Title: Lipid changes in the mouse infarct region 7 days after myocardial ischemia/reperfusion

Infarct tissue was dissected from mouse left ventricle one week after temporary coronary artery ligation and reperfusion, when the damaged area is turning into granulation and scar tissue. It is compared with left ventricle from sham-operated mice. Lipids were measured by targeted LC-MS/MS.

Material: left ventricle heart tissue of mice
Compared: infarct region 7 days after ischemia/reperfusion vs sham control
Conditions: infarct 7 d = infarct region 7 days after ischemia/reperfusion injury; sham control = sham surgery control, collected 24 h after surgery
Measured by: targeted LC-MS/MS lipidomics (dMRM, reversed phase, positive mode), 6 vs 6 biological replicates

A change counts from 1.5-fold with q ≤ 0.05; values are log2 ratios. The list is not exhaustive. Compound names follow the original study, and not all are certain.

Of 230 compounds tested, 42 were higher and 12 lower in “infarct 7 d” than in “sham control”.

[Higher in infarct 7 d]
metabolite,log2 fold change,consistent replicates
CE 20:2,+4.7,6/6
CE 24:5,+3.8,6/6
CE 22:4,+3.8,6/6
CE 24:4,+3.7,6/6
HexCer 18:1;O2/16:0,+3.2,6/6
HexCer 18:1;O2/24:1,+2.8,6/6
HexCer 18:1;O2/24:0,+2.5,6/6
CE 22:5,+2.4,6/6
PS 34:1,+2.2,6/6
LPC O-18:1,+2.2,6/6
CE 20:3,+2.1,6/6
CE 20:4,+1.9,6/6
HexCer 18:1;O2/22:0,+1.8,6/6
SM 36:2,+1.7,6/6
SM 42:3,+1.6,6/6
PS 36:2,+1.6,6/6
Hex2Cer 18:1;O2/24:1,+1.6,5/6
CE 22:6,+1.6,6/6
PS 36:1,+1.5,6/6
SM 34:0,+1.5,6/6
PS 38:4,+1.5,6/6
SM 34:2,+1.4,6/6
Sphingosine 18:2;O2,+1.3,6/6
CE 20:5,+1.3,6/6
Hex2Cer 18:1;O2/24:0,+1.2,6/6
PC 32:1,+1.2,6/6
HexCer 18:1;O2/20:0,+1.1,6/6
Cer 18:2;O2/24:1,+1.0,6/6
GM3 18:1;O2/16:0,+1.0,6/6
PC 29:0,+1.0,6/6
PC 30:0,+0.9,6/6
TG 48:0,+0.9,6/6
TG 48:3,+0.9,6/6
LPC 24:0,+0.9,6/6
SM 42:2,+0.8,6/6
PE P-36:4,+0.8,6/6
TG 51:1,+0.8,6/6
PI 40:4,+0.8,6/6
PC P-30:0,+0.7,6/6
LPC 14:0,+0.7,6/6
LPC 22:0,+0.7,6/6
LPC 20:0,+0.6,6/6

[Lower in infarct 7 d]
molecule,log2 fold change,consistent replicates
PE 40:7,-1.7,6/6
DG 18:2_20:3,-1.7,5/6
DG 18:1_20:3,-1.6,6/6
PC 40:8,-1.3,6/6
DG 16:0_22:6,-1.2,6/6
LPI 18:2,-1.1,6/6
PE 38:4,-1.0,6/6
PE 36:4,-1.0,6/6
PC 38:7,-1.0,6/6
DG 16:0_22:5,-0.9,6/6
PI 38:6,-0.8,6/6
LPE 18:2,-0.8,6/6

Cholesteryl esters and hexosylceramides remain clearly raised, alongside several sphingomyelins and phosphatidylserines. Docosahexaenoic-containing phosphatidylethanolamines and phosphatidylcholines and several diacylglycerols are lower, consistent with replacement of cardiomyocytes by non-muscle cells.